**Protein abundance in human MCF7 breast cancer cells carrying a control guide RNA (1 to 492 of 6400)**

MCF7 is an oestrogen-receptor-positive, epithelial-type human breast cancer cell line. These cells were transduced with a non-targeting control guide RNA as the reference for a CRISPR knockout of CDS2. CDS2 makes CDP-diacylglycerol, a precursor of phosphatidylinositol and cardiolipin. MCF7 also expresses the paralog CDS1, so it serves as a line expected to tolerate loss of CDS2.

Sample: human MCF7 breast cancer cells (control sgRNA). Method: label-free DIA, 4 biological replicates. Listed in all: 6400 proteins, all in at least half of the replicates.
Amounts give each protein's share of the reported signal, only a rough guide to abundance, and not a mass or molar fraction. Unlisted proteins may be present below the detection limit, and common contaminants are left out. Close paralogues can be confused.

gene	accession	amount (%)	detected in
KRT8	P05787	4.1	4/4
H4C1	P62805	3.3	4/4
ACTB	P60709	3.2	4/4
KRT18	P05783	2.7	4/4
KRT19	P08727	1.9	4/4
H2AX	P16104	1.8	4/4
GAPDH	P04406	1.5	4/4
HSP90AA1/HSP90AB1	P07900	0.99	4/4
HSPB1	P04792	0.81	4/4
RPS27A/UBA52	P62979	0.67	4/4
NME1/NME2	P15531	0.66	4/4
HSP90AB1	P08238	0.61	4/4
TUBA4A/TUBA1C/TUBA8	P68366	0.56	4/4
PPIA	P62937	0.53	4/4
H3-3A	P84243	0.52	4/4
H1-5	P16401	0.52	4/4
ALDOA	P04075	0.51	4/4
ENO1	P06733	0.49	4/4
PRDX1	Q06830	0.47	4/4
YWHAZ	P63104	0.46	4/4
TUBB4B	P68371	0.45	4/4
PFN1	P07737	0.44	4/4
PKM	P14618	0.43	4/4
EEF1A1/EEF1A1P5	P68104	0.43	4/4
TUBA1C	Q9BQE3	0.4	4/4
NPM1	P06748	0.35	4/4
HSPA8	P11142	0.34	4/4
HNRNPA2B1	P22626	0.31	4/4
NME2P1	O60361	0.31	4/4
HSPD1	P10809	0.29	4/4
CFL1	P23528	0.29	4/4
G6PD	P11413	0.29	4/4
HNRNPU	Q00839	0.27	4/4
UGDH	O60701	0.26	4/4
FLNA	P21333	0.25	4/4
EEF2	P13639	0.24	4/4
TPI1	P60174	0.24	4/4
HSPE1	P61604	0.24	4/4
NCL	P19338	0.24	4/4
ARF3/ARF1	P61204	0.23	4/4
ANXA2	P07355	0.23	4/4
BASP1	P80723	0.23	4/4
RPS8	P62241	0.23	4/4
HSPA1A/HSPA1B	P0DMV8	0.22	4/4
RPL22	P35268	0.21	4/4
HNRNPC	P07910	0.21	4/4
SET	Q01105	0.2	4/4
PPIB	P23284	0.2	4/4
EIF5A	P63241	0.2	4/4
CTSD	P07339	0.2	4/4
YWHAE	P62258	0.2	4/4
ATP5F1B	P06576	0.2	4/4
TXN	P10599	0.2	4/4
RPL27A	P46776	0.19	4/4
PDIA3	P30101	0.19	4/4
RPS6	P62753	0.19	4/4
LGALS3	P17931	0.19	4/4
P4HB	P07237	0.19	4/4
SLC25A3	Q00325	0.18	4/4
RPS14	P62263	0.18	4/4
MDH2	P40926	0.18	4/4
HNRNPA1	P09651	0.18	4/4
FASN	P49327	0.18	4/4
TUBB	P07437	0.18	4/4
RPL18	Q07020	0.18	4/4
PRDX6	P30041	0.18	4/4
PCBP3/PCBP1/PCBP2	P57721	0.17	4/4
ATP5F1A	P25705	0.17	4/4
GPI	P06744	0.17	4/4
RAN	P62826	0.16	4/4
NHERF1	O14745	0.16	4/4
HMGB1	P09429	0.16	4/4
RPS3	P23396	0.16	4/4
RPSA	P08865	0.16	4/4
HSPA5	P11021	0.15	4/4
RACK1	P63244	0.15	4/4
YWHAQ	P27348	0.15	4/4
AGR2	O95994	0.15	4/4
MIF	P14174	0.15	4/4
CALM1/CALM2/CALM3	P0DP23	0.15	4/4
PGK1	P00558	0.15	4/4
RPS25	P62851	0.15	4/4
RPS26/RPS26P11	P62854	0.14	4/4
H2AC21	Q8IUE6	0.14	4/4
RPL6	Q02878	0.14	4/4
TRIM28	Q13263	0.14	4/4
HSPA1L	P34931	0.14	4/4
FAU	P62861	0.14	4/4
LDHA	P00338	0.13	4/4
ARHGDIA	P52565	0.13	4/4
POLD1	P28340	0.13	4/4
RPL19	P84098	0.13	4/4
RPL30	P62888	0.13	4/4
RPL7A	P62424	0.13	4/4
RPL13	P26373	0.12	4/4
RPS18	P62269	0.12	4/4
RPL8	P62917	0.12	4/4
PABPC1	P11940	0.12	4/4
PIK3C3	Q8NEB9	0.12	4/4
RPL29	P47914	0.12	4/4
FBP1	P09467	0.12	4/4
FKBP4	Q02790	0.12	4/4
CANX	P27824	0.12	4/4
VCP	P55072	0.12	4/4
STARD10	Q9Y365	0.12	4/4
PDIA6	Q15084	0.11	4/4
HSPA9	P38646	0.11	4/4
RPS16	P62249	0.11	4/4
RPS13	P62277	0.11	4/4
LRRC59	Q96AG4	0.11	4/4
RPL15	P61313	0.11	4/4
AHNAK	Q09666	0.11	4/4
RPS3A	P61247	0.11	4/4
MTHFD1	P11586	0.11	4/4
VDAC2	P45880	0.11	4/4
CALR	P27797	0.11	4/4
RPS19	P39019	0.11	4/4
RPS4X	P62701	0.11	4/4
TUFM	P49411	0.11	4/4
SOD1	P00441	0.11	4/4
HSP90B1	P14625	0.11	4/4
RPS2	P15880	0.11	4/4
UBE2V1/UBE2V2	Q13404	0.11	4/4
LMNA/LMNB1/LMNB2	P02545	0.11	4/4
GNB1/GNB2	P62873	0.11	4/4
CCT8	P50990	0.11	4/4
RPL35	P42766	0.11	4/4
MT-CO2	P00403	0.11	4/4
RPS9	P46781	0.11	4/4
CLTC	Q00610	0.1	4/4
RPL7	P18124	0.1	4/4
PGAM1	P18669	0.1	4/4
PCBP1	Q15365	0.1	4/4
H1-2	P16403	0.1	4/4
CS	O75390	0.1	4/4
RPL12	P30050	0.1	4/4
LMNB1	P20700	0.1	4/4
EIF4A1	P60842	0.1	4/4
PA2G4	Q9UQ80	0.1	4/4
RPS28	P62857	0.1	4/4
RPL14	P50914	0.1	4/4
RBMX/RBMXL1	P38159	0.1	4/4
STIP1	P31948	0.1	4/4
GNA13	Q14344	0.099	4/4
FLNC	Q14315	0.098	3/4
S100A11	P31949	0.098	4/4
NME2	P22392	0.097	4/4
PRDX2	P32119	0.096	4/4
SLC25A5	P05141	0.096	4/4
RPL26/RPL26L1	P61254	0.094	4/4
SFPQ	P23246	0.094	4/4
MDH1	P40925	0.093	4/4
YWHAG	P61981	0.093	4/4
RPS15A	P62244	0.093	4/4
RPL13A	P40429	0.092	4/4
EEF1D	P29692	0.091	4/4
RPL34	P49207	0.09	4/4
CLIC1	O00299	0.09	4/4
RPS27/RPS27L	P42677	0.09	4/4
HMGB3	O15347	0.09	4/4
H3-7	Q5TEC6	0.089	4/4
SRSF1	Q07955	0.089	4/4
PEBP1	P30086	0.088	4/4
PRDX5	P30044	0.087	4/4
MACROH2A1/MACROH2A2	O75367	0.087	4/4
HNRNPD	Q14103	0.086	4/4
PHB1	P35232	0.086	4/4
HNRNPM	P52272	0.086	4/4
H2AZ1/H2AZ2	P0C0S5	0.086	4/4
SUMO3/SUMO2	P55854	0.085	4/4
RAB5A/RAB5C/RAB5B	P20339	0.085	4/4
NONO	Q15233	0.084	4/4
EPPK1	P58107	0.084	4/4
RPL23	P62829	0.083	4/4
PFKM/PFKL/PFKP	P08237	0.083	4/4
ANXA5	P08758	0.083	4/4
CLTCL1/CLTC	P53675	0.082	4/4
YWHAB	P31946	0.082	4/4
RPS5	P46782	0.082	4/4
RPL10A	P62906	0.082	4/4
RPL4	P36578	0.081	4/4
RPL18A	Q02543	0.08	4/4
PGD	P52209	0.08	4/4
TRAP1	Q12931	0.08	4/4
CCT4	P50991	0.079	4/4
RPL27	P61353	0.079	4/4
ILF3	Q12906	0.078	4/4
GDI2	P50395	0.078	4/4
ATP5MG	O75964	0.078	4/4
PLEC	Q15149	0.077	4/4
TPM4	P67936	0.077	4/4
NUCKS1	Q9H1E3	0.077	4/4
NACA	E9PAV3	0.076	4/4
RPLP0	P05388	0.076	4/4
RAB7A	P51149	0.076	4/4
RPN1	P04843	0.076	4/4
XRCC6	P12956	0.075	4/4
VDAC1	P21796	0.075	4/4
IVD	P26440	0.074	4/4
RPL5	P46777	0.074	4/4
PCNA	P12004	0.074	4/4
ACTR2	P61160	0.074	4/4
RPL32	P62910	0.074	4/4
FKBP1A	P62942	0.073	4/4
RPL17	P18621	0.073	4/4
XPNPEP3	Q9NQH7	0.073	4/4
TALDO1	P37837	0.072	4/4
S100A13	Q99584	0.071	4/4
MYL6	P60660	0.071	4/4
EIF4B	P23588	0.071	4/4
RPS11	P62280	0.071	4/4
ACLY	P53396	0.071	4/4
SEPTIN9	Q9UHD8	0.071	4/4
RAP1B/RAP1A	P61224	0.071	4/4
RPS21	P63220	0.071	4/4
YBX1	P67809	0.07	4/4
CSE1L	P55060	0.07	4/4
PTGES3	Q15185	0.07	4/4
RPL36A	P83881	0.07	4/4
RPS7	P62081	0.069	4/4
HNRNPF	P52597	0.069	4/4
PARK7	Q99497	0.069	4/4
FBL	P22087	0.069	4/4
PRDX3	P30048	0.069	4/4
ISOC1	Q96CN7	0.068	4/4
DHX9	Q08211	0.068	4/4
ETFB	P38117	0.068	4/4
KPNB1	Q14974	0.068	4/4
PHB2	Q99623	0.068	4/4
RAD23B	P54727	0.068	4/4
TPM3	P06753	0.067	4/4
ATIC	P31939	0.067	4/4
RPL31	P62899	0.067	4/4
APRT	P07741	0.067	4/4
RPL3	P39023	0.067	4/4
H1-0	P07305	0.067	4/4
TFRC	P02786	0.066	4/4
AHCY	P23526	0.066	4/4
FUS/TAF15	P35637	0.066	4/4
PRKCSH	P14314	0.066	4/4
PTBP3/PTBP1	O95758	0.066	4/4
PSMB6	P28072	0.066	4/4
ANP32B	Q92688	0.066	4/4
HMGB2	P26583	0.065	4/4
BCAP31	P51572	0.065	4/4
GSN	P06396	0.065	4/4
RAB1A	P62820	0.065	4/4
HNRNPL	P14866	0.064	4/4
RPS12	P25398	0.064	4/4
RPL10	P27635	0.064	4/4
ACTN4	O43707	0.064	4/4
VPS45	Q9NRW7	0.064	4/4
RAB1B	Q9H0U4	0.063	4/4
ECHS1	P30084	0.063	4/4
CCT2	P78371	0.062	4/4
VAT1	Q99536	0.062	4/4
PSMA1	P25786	0.062	4/4
RPL23A	P62750	0.062	4/4
FKBP3	Q00688	0.062	4/4
FBP2	O00757	0.062	4/4
DSTN	P60981	0.061	4/4
SNRPGP15/SNRPG	A8MWD9	0.061	4/4
CRABP2	P29373	0.061	4/4
FLNB/FLNA/FLNC	O75369	0.061	4/4
GSTM3	P21266	0.06	4/4
HNRNPR/SYNCRIP	O43390	0.06	4/4
PSME1	Q06323	0.06	4/4
PTMA	P06454	0.06	4/4
ATP1A1	P05023	0.059	4/4
HSD17B10	Q99714	0.059	4/4
RPL35A	P18077	0.058	4/4
DDX5	P17844	0.058	4/4
RPL24	P83731	0.058	4/4
SHMT2	P34897	0.058	4/4
RPS23	P62266	0.058	4/4
TMX1	Q9H3N1	0.058	4/4
DDOST	P39656	0.057	4/4
PSMA7	O14818	0.057	4/4
RPS20	P60866	0.057	4/4
SRSF3	P84103	0.057	4/4
HK1	P19367	0.057	4/4
EWSR1	Q01844	0.057	4/4
CTTN	Q14247	0.057	4/4
IDH2	P48735	0.056	4/4
SSBP1	Q04837	0.056	4/4
UBE2N	P61088	0.056	4/4
SFN	P31947	0.056	4/4
CPNE3	O75131	0.056	4/4
PSMA4	P25789	0.056	4/4
NFRKB	Q6P4R8	0.055	4/4
BLVRB	P30043	0.055	4/4
XRCC5	P13010	0.055	4/4
COX6C	P09669	0.055	4/4
PSMA3	P25788	0.055	4/4
HNRNPA0	Q13151	0.054	4/4
ETFA	P13804	0.054	4/4
FUBP1	Q96AE4	0.054	4/4
TMEM205	Q6UW68	0.054	4/4
MTREX	P42285	0.054	4/4
H1-10	Q92522	0.054	4/4
PGRMC1	O00264	0.054	4/4
COX4I1	P13073	0.053	4/4
TPT1	P13693	0.053	4/4
ATP5PO	P48047	0.052	4/4
CDC42	P60953	0.052	4/4
HM13	Q8TCT9	0.052	4/4
EEF1B2	P24534	0.052	4/4
PCBP2	Q15366	0.052	4/4
CCT7	Q99832	0.052	4/4
KHDRBS1	Q07666	0.052	4/4
CLTA	P09496	0.052	4/4
ANP32A	P39687	0.051	4/4
HMGN1	P05114	0.05	4/4
HINT1	P49773	0.05	4/4
PSMA6	P60900	0.05	4/4
EDC4	Q6P2E9	0.05	4/4
GSTO1	P78417	0.05	4/4
SUB1	P53999	0.05	4/4
NMD3	Q96D46	0.05	4/4
TMED10	P49755	0.05	4/4
HDGF	P51858	0.05	4/4
RPL38	P63173	0.049	4/4
PDIA4	P13667	0.049	4/4
DDX39B	Q13838	0.049	4/4
RANBP1	P43487	0.049	4/4
GOT2	P00505	0.049	4/4
DHCR24	Q15392	0.049	4/4
SFXN1	Q9H9B4	0.048	4/4
TMEM109	Q9BVC6	0.048	4/4
CAPZA1	P52907	0.048	4/4
CSRP1	P21291	0.048	4/4
PPP2R1A	P30153	0.047	4/4
LMAN2	Q12907	0.047	4/4
EMD	P50402	0.047	4/4
TBCA	O75347	0.047	4/4
LASP1	Q14847	0.047	4/4
EFL1	Q7Z2Z2	0.047	4/4
PSMB1	P20618	0.047	4/4
EZR	P15311	0.047	4/4
ACTN1	P12814	0.047	4/4
APEX1	P27695	0.046	4/4
TXNDC5	Q8NBS9	0.046	4/4
APMAP	Q9HDC9	0.046	4/4
MARCKSL1	P49006	0.046	4/4
MARCKS	P29966	0.046	4/4
DDX3X	O00571	0.046	4/4
NACC1	Q96RE7	0.046	4/4
RAD23A/RAD23B	P54725	0.046	4/4
DLD	P09622	0.046	4/4
DLST	P36957	0.046	4/4
RPL9	P32969	0.046	4/4
RAB6B	Q9NRW1	0.045	4/4
U2AF2	P26368	0.045	4/4
CSTB	P04080	0.045	4/4
ACTR3	P61158	0.045	4/4
TPM1	P09493	0.045	4/4
ILF2	Q12905	0.045	4/4
CAPZB	P47756	0.045	4/4
REEP5	Q00765	0.045	4/4
SNRPD2	P62316	0.045	4/4
RSL1D1	O76021	0.045	4/4
ERP29	P30040	0.045	4/4
TPD52L2	O43399	0.044	4/4
YWHAH	Q04917	0.044	4/4
CCT3	P49368	0.044	4/4
PFKL	P17858	0.044	4/4
CAPN1	P07384	0.044	4/4
RPL21	P46778	0.044	4/4
PFKP	Q01813	0.044	4/4
MYL12B/MYL12A	O14950	0.044	4/4
SLC25A1	P53007	0.044	4/4
ELOC	Q15369	0.044	4/4
EIF4A3	P38919	0.044	4/4
STMN2	Q93045	0.043	3/4
MYH9	P35579	0.043	4/4
PSMB4	P28070	0.043	4/4
BAZ1A	Q9NRL2	0.043	4/4
STOML2	Q9UJZ1	0.043	4/4
TXNDC17	Q9BRA2	0.043	4/4
RPS17	P08708	0.043	4/4
PPA2	Q9H2U2	0.043	4/4
RNH1	P13489	0.042	4/4
ARF5	P84085	0.042	4/4
TOMM70	O94826	0.042	4/4
THEM6	Q8WUY1	0.042	4/4
DDTL/DDT	A6NHG4	0.042	4/4
ARPC4	P59998	0.042	4/4
HADHB	P55084	0.042	4/4
CLDN3	O15551	0.042	4/4
PDLIM1	O00151	0.042	4/4
PSMA5	P28066	0.041	4/4
SEC61B	P60468	0.041	4/4
RAB14	P61106	0.041	4/4
RBBP4/RBBP7	Q09028	0.041	4/4
RPLP2	P05387	0.041	4/4
SERPINH1	P50454	0.041	4/4
SUGT1	Q9Y2Z0	0.041	4/4
ATP5F1D	P30049	0.041	4/4
SURF4	O15260	0.041	4/4
VAPB	O95292	0.041	4/4
SYNCRIP	O60506	0.041	4/4
SERBP1	Q8NC51	0.041	4/4
SF3B3	Q15393	0.04	4/4
AHSA1	O95433	0.04	4/4
ATP5F1C	P36542	0.04	4/4
HNRNPH1	P31943	0.04	4/4
RANBP9	Q96S59	0.04	4/4
SRRM2	Q9UQ35	0.04	4/4
EIF4H	Q15056	0.04	4/4
CBX3	Q13185	0.04	4/4
PSMB2	P49721	0.04	4/4
UQCRC1	P31930	0.04	4/4
GNB2	P62879	0.039	4/4
UBE2K	P61086	0.039	4/4
HADHA	P40939	0.039	4/4
DNPEP	Q9ULA0	0.039	4/4
UBE2I	P63279	0.039	4/4
HSPA4	P34932	0.039	4/4
CD63	P08962	0.039	4/4
MAN2C1	Q9NTJ4	0.039	4/4
SLC25A24	Q6NUK1	0.039	4/4
HACD3	Q9P035	0.038	4/4
PFN2	P35080	0.038	4/4
PUF60	Q9UHX1	0.038	4/4
SRSF7	Q16629	0.038	4/4
EIF3B	P55884	0.038	4/4
EIF3J	O75822	0.038	4/4
PTBP1	P26599	0.038	4/4
RDX	P35241	0.038	4/4
DHCR7	Q9UBM7	0.038	4/4
RBMXL2/RBMX	O75526	0.038	4/4
NQO1	P15559	0.038	4/4
PSMC1	P62191	0.037	4/4
RAB5C	P51148	0.037	4/4
NPEPPS	P55786	0.037	4/4
PSMD14	O00487	0.037	4/4
PPP1CC/PPP1CA/PPP1CB	P36873	0.037	4/4
RAB2A/RAB2B	P61019	0.037	4/4
SYNGR2	O43760	0.037	4/4
RPN2	P04844	0.037	4/4
SCD	O00767	0.037	4/4
IQGAP1	P46940	0.037	4/4
MTOR	P42345	0.037	4/4
MATR3	P43243	0.037	4/4
TOP1	P11387	0.037	4/4
ARPC2	O15144	0.036	4/4
CA2	P00918	0.036	4/4
PIAS4	Q8N2W9	0.036	4/4
PAICS	P22234	0.036	4/4
GATD3	P0DPI2	0.036	4/4
CCT5	P48643	0.036	4/4
PDAP1	Q13442	0.036	4/4
AARS1	P49588	0.036	4/4
RAB6A	P20340	0.036	4/4
NUDC	Q9Y266	0.036	4/4
HNRNPH3	P31942	0.036	4/4
ECH1	Q13011	0.036	4/4
PNP	P00491	0.036	4/4
BOLA2	Q9H3K6	0.036	4/4
ATP5PB	P24539	0.035	4/4
LGALS1	P09382	0.035	4/4
GDI1	P31150	0.035	4/4
LRPPRC	P42704	0.035	4/4
SND1	Q7KZF4	0.035	4/4
CARHSP1	Q9Y2V2	0.035	4/4
PTPN1	P18031	0.035	4/4
PSMA2	P25787	0.035	4/4
RPS15	P62841	0.035	4/4
PRKDC	P78527	0.035	4/4
CBX1	P83916	0.035	4/4
ALDOC	P09972	0.035	4/4
FAT3	Q8TDW7	0.035	4/4
CNTNAP4	Q9C0A0	0.034	4/4
G3BP1	Q13283	0.034	4/4
EIF2S1	P05198	0.034	4/4
MCTS1	Q9ULC4	0.034	4/4
RCC2	Q9P258	0.034	4/4
SH3BGRL	O75368	0.034	4/4
ARPC3	O15145	0.034	4/4
GNAS	P63092	0.034	4/4
SRP9	P49458	0.034	4/4
ATP1B1	P05026	0.034	4/4
GMPS	P49915	0.034	4/4
BCLAF1	Q9NYF8	0.034	4/4
TOMM40	O96008	0.033	4/4
UBE2D3/UBE2D2	P61077	0.033	4/4
KHSRP	Q92945	0.033	4/4
ATP5PD	O75947	0.033	4/4
KPNA2	P52292	0.033	4/4
DARS1	P14868	0.033	4/4
PCMT1	P22061	0.033	4/4
DPP3	Q9NY33	0.033	4/4

The simple-epithelial keratins KRT8, KRT18 and KRT19 are among the most abundant proteins, as expected for a luminal epithelial line. Histones, actin, glycolytic enzymes and chaperones make up most of the rest of the top.